GLYMA_08G200000 – Acid phosphatase, Glycine max [I1KV09]

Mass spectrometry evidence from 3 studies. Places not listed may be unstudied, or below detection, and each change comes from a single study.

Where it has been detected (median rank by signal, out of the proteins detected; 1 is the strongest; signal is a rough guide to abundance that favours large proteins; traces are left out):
  root: rank 110 of 5500 (1 study)
  radicle: rank 220 of 3100 (1 study)
  leaf: rank 3200 of 7200 (1 study)

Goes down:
  radicles of germinating soybean seeds | 50 mM CaCl2 vs water | 3.9x (n=3)